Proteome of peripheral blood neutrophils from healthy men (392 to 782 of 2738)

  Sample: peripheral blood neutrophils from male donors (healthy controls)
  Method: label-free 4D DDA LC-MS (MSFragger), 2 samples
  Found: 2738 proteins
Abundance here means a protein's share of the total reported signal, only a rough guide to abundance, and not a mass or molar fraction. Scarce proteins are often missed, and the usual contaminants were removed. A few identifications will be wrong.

rank	gene name	share (%)
392	SLC25A3	0.029
393	RAB27A	0.029
394	Q59EX4	0.028
395	TPM1	0.028
396	FKBP1A	0.028
397	EEF2	0.028
398	KHSRP	0.028
399	CLEC5A	0.028
400	ALDH16A1	0.028
401	RPS18	0.028
402	PRKCB	0.028
403	SEPT7	0.028
404	PHB1	0.028
405	PA2G4	0.028
406	TMPO	0.028
407	CCT6A	0.028
408	HLA-A	0.028
409	F13A1	0.028
410	CYFIP2	0.028
411	ACT	0.028
412	SUN2	0.028
413	ADAM8	0.028
414	RPLP2	0.027
415	RAB8B	0.027
416	DLD	0.027
417	PGLYRP1	0.027
418	PNP	0.027
419	RACK1	0.027
420	SPTBN1	0.027
421	LGALS3	0.027
422	LILRB2	0.027
423	RTN4	0.027
424	RPS16	0.027
425	YWHAE	0.027
426	FGR	0.027
427	MROH1	0.027
428	XRN2	0.027
429	RPS6	0.027
430	HNRNPA3	0.026
431	OGT	0.026
432	SYNGR2	0.026
433	NAPA	0.026
434	PRCP	0.026
435	ERH	0.026
436	ANP32A	0.026
437	GDI1	0.026
438	CAPNS1	0.026
439	PCBP1	0.026
440	CCT3	0.026
441	UQCRFS1	0.026
442	PRKDC	0.025
443	HMGB1P1	0.025
444	LYN	0.025
445	IGL@	0.025
446	COX5A	0.025
447	RPS19	0.025
448	GNAQ	0.025
449	TCN1	0.025
450	ARPC4	0.025
451	CLEC12A	0.025
452	ATP5PB	0.025
453	PRKCD	0.025
454	SLC15A4	0.025
455	FTH1	0.025
456	B4DQ92	0.024
457	CR1	0.024
458	NPC2	0.024
459	ATP5PO	0.024
460	CCT5	0.024
461	TAGLN2	0.024
462	ME2	0.024
463	A8K750	0.024
464	MYL1	0.024
465	MAN2B1	0.024
466	GPD2	0.024
467	PTBP1	0.024
468	SORL1	0.024
469	ADGRG3	0.024
470	NME1-NME2	0.024
471	VDAC1	0.024
472	TGFB1	0.024
473	DHX9	0.023
474	TOR1AIP1	0.023
475	SPN	0.023
476	VSTM1	0.023
477	CCT7	0.023
478	BCAP31	0.023
479	NPM1	0.023
480	CLTA	0.023
481	FLJ00293	0.023
482	TMEM43	0.023
483	B4DVA7	0.023
484	ANXA2	0.023
485	CKAP4	0.023
486	SPCS3	0.022
487	LPCAT2	0.022
488	ATP6V1B2	0.022
489	ARG1	0.022
490	RAB3D	0.022
491	LMAN1	0.022
492	NME1	0.022
493	MCU	0.022
494	LTB4R	0.022
495	RPS20	0.022
496	MACROH2A2	0.022
497	SRSF1	0.022
498	ATP1A1	0.022
499	RELA	0.022
500	ANK1	0.022
501	ETHE1	0.022
502	SYK	0.022
503	GNAS	0.022
504	HK1	0.022
505	ATP5F1C	0.022
506	CTSC	0.021
507	TPP2	0.021
508	HYOU1	0.021
509	YWHAH	0.021
510	NBEAL2	0.021
511	XRCC6	0.021
512	HP1BP3	0.021
513	ATL3	0.021
514	SLC16A3	0.021
515	MYO18A	0.021
516	SNX2	0.021
517	PSMB9	0.021
518	HMGB1	0.021
519	A8K6D4	0.021
520	TPR	0.021
521	CCDC88B	0.021
522	SMC1A	0.021
523	RAB21	0.021
524	SEC11A	0.021
525	FGL2	0.021
526	RAB10	0.021
527	ADGRE3	0.021
528	DKFZp686K18196	0.021
529	SNRPD3	0.02
530	HNRNPL	0.02
531	UGGT1	0.02
532	ITGAX	0.02
533	COX7A2	0.02
534	CA2	0.02
535	EIF4A1	0.02
536	PSMA4	0.02
537	ATP8B4	0.02
538	SKAP2	0.02
539	CD58	0.02
540	CTSA	0.02
541	SMC3	0.02
542	PSMB1	0.02
543	COPB2	0.02
544	AK3	0.02
545	ATP6V0A1	0.02
546	STEAP4	0.02
547	GNA13	0.02
548	NUCB1	0.02
549	GAPD	0.02
550	NCKAP1L	0.02
551	RPL4	0.019
552	MMRN1	0.019
553	DOCK8	0.019
554	STT3B	0.019
555	ATP6V1A	0.019
556	LRRFIP1	0.019
557	PSME2	0.019
558	ERP44	0.019
559	CPNE2	0.019
560	HNRNPF	0.019
561	ITGAL	0.019
562	PLCG2	0.019
563	VPS29	0.019
564	COTL1	0.019
565	A0A384NPH0	0.019
566	PARK7	0.019
567	PIP4P2	0.019
568	SH3BGRL	0.019
569	NAGK	0.019
570	COPB1	0.019
571	TUBB1	0.019
572	FCER1G	0.019
573	RPS25	0.019
574	LASP1	0.019
575	PSMA3	0.019
576	UQCRB	0.019
577	ARHGAP45	0.019
578	RPS27	0.019
579	PIP4K2A	0.018
580	IMPDH1	0.018
581	RASAL3	0.018
582	PPP1CA	0.018
583	DECR1	0.018
584	GALNS	0.018
585	NME2P1	0.018
586	HSD17B10	0.018
587	SYNCRIP	0.018
588	FYB1	0.018
589	TIMP2	0.018
590	CD82	0.018
591	CHCHD3	0.018
592	HNRNPH3	0.018
593	VASP	0.018
594	ACTR1A	0.018
595	PDHA1	0.018
596	CNN2	0.018
597	SLC25A11	0.018
598	VDAC2	0.018
599	STMN1	0.018
600	TMX4	0.018
601	CHIT1	0.018
602	NDUFA4	0.018
603	EPHX1	0.018
604	SOD1	0.018
605	ALDH4A1	0.018
606	PSMD6	0.017
607	ACADM	0.017
608	CBX3	0.017
609	MGST2	0.017
610	DDX39B	0.017
611	PACSIN2	0.017
612	STXBP2	0.017
613	ALDH3B1	0.017
614	SELP	0.017
615	HSPA9	0.017
616	SLC2A1	0.017
617	ADGRE5	0.017
618	HEXB	0.017
619	APEX1	0.017
620	SACM1L	0.017
621	PLEK	0.017
622	PGM2	0.017
623	NSF	0.017
624	GNAI3	0.017
625	PFKL	0.017
626	ETFA	0.017
627	RAB18	0.017
628	HADH	0.017
629	RAB31	0.017
630	GAR1	0.017
631	PSMB2	0.017
632	CCDC22	0.017
633	PPA2	0.017
634	SNRPB	0.017
635	DYNC1H1	0.017
636	SRSF7	0.017
637	SMCHD1	0.017
638	PTPN6	0.017
639	PML	0.017
640	TMED9	0.017
641	CLTB	0.017
642	ALDH2	0.017
643	SF3B3	0.017
644	DNM2	0.017
645	SSR1	0.017
646	MAGT1	0.017
647	RPL6	0.016
648	SYNE1	0.016
649	RAB8A	0.016
650	UQCRC2	0.016
651	RPL18	0.016
652	TMED2	0.016
653	RNF40	0.016
654	EFTUD2	0.016
655	CEMIP2	0.016
656	DIAPH1	0.016
657	EFHD2	0.016
658	CHP1	0.016
659	ACAA2	0.016
660	GCS1	0.016
661	PSMB7	0.016
662	GM2A	0.016
663	LAIR1	0.016
664	HCK	0.016
665	BANF1	0.016
666	B4DSA8	0.016
667	PSMC2	0.016
668	RAB2A	0.016
669	EEF1G	0.016
670	ERLIN2	0.016
671	UBA1	0.016
672	BIN2	0.016
673	CORO1C	0.016
674	ETFB	0.016
675	SPNS1	0.016
676	FAM62A	0.016
677	SERPINB10	0.016
678	LILRB3	0.016
679	RUVBL1	0.016
680	TARDBP	0.016
681	NPTN	0.016
682	ANKRD44	0.016
683	CD33	0.015
684	RPL23A	0.015
685	CCT4	0.015
686	PAM16	0.015
687	ALPL	0.015
688	NUDT21	0.015
689	Q0KKI6	0.015
690	HK2	0.015
691	PSMC1	0.015
692	LTBP1	0.015
693	MYADM	0.015
694	BLVRB	0.015
695	GSR	0.015
696	D7RF68	0.015
697	CCDC93	0.015
698	DNAJB11	0.015
699	DNAJC13	0.015
700	MAGOHB	0.015
701	PARVG	0.015
702	SIRPB1	0.015
703	RPL11	0.015
704	A8K781	0.015
705	NMI	0.015
706	ELMO1	0.015
707	DNAJC5	0.015
708	CLU	0.015
709	STAT3	0.015
710	GUSB	0.015
711	FLII	0.015
712	HBG2	0.015
713	NNT	0.015
714	SRRT	0.014
715	USP5	0.014
716	PDCD6IP	0.014
717	TAPBP	0.014
718	STT3A	0.014
719	PTK2B	0.014
720	XRCC5	0.014
721	DAD1	0.014
722	GNG2	0.014
723	BRI3BP	0.014
724	VAMP7	0.014
725	GATD3B	0.014
726	APOBR	0.014
727	TMEM205	0.014
728	HDAC1	0.014
729	CNPY3	0.014
730	ERAP1	0.014
731	SEPT9	0.014
732	FH	0.014
733	STK4	0.014
734	CDK3	0.014
735	DOCK11	0.014
736	RPS4X	0.014
737	PGM1	0.014
738	RAB6A	0.014
739	PCYOX1	0.014
740	SRP9	0.014
741	MCTP2	0.014
742	GPX1	0.014
743	PSTPIP1	0.014
744	ARF5	0.014
745	ATP2A2	0.014
746	OSCAR	0.014
747	PTPRB	0.014
748	LGALS3BP	0.014
749	RAB5B	0.014
750	RPLP0	0.013
751	F11R	0.013
752	EPB41	0.013
753	PSMC5	0.013
754	HPRT1	0.013
755	UBE2N	0.013
756	RASGRP4	0.013
757	CFP	0.013
758	PCMT1	0.013
759	RPL7A	0.013
760	ATP11B	0.013
761	NCL	0.013
762	IQGAP2	0.013
763	CYRIB	0.013
764	IGF2R	0.013
765	HTT	0.013
766	HSD17B4	0.013
767	FES	0.013
768	ANP32B	0.013
769	PPP1CB	0.013
770	RP2	0.013
771	GOLGA7	0.013
772	SIGLEC9	0.013
773	GOT2	0.013
774	CHMP4B	0.013
775	EMB	0.013
776	PRPS1	0.013
777	HBA2	0.013
778	ANO10	0.013
779	RPS8	0.013
780	PSPC1	0.013
781	HNRNPUL2	0.013
782	ARSB	0.013